# Equus caballus Syntaxin 4 (STX4)

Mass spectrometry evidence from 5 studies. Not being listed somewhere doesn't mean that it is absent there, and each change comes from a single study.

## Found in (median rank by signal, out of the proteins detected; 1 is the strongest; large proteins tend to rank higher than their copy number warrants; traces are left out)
superficial digital flexor tendon	no. 900 of 4600 (1 study)
deep digital flexor tendon	no. 900 of 3900 (1 study)
common digital extensor tendon	no. 900 of 3800 (1 study)
left ventricle	no. 1400 of 4500 (1 study)
right ventricle	no. 1500 of 4600 (1 study)
right atrium	no. 1600 of 4800 (1 study)
articular cartilage	no. 1300 of 3000 (1 study)
left atrium	no. 1500 of 3500 (2 studies, 1400 to 1600)
myofibroblasts	no. 2000 of 3200 (1 study)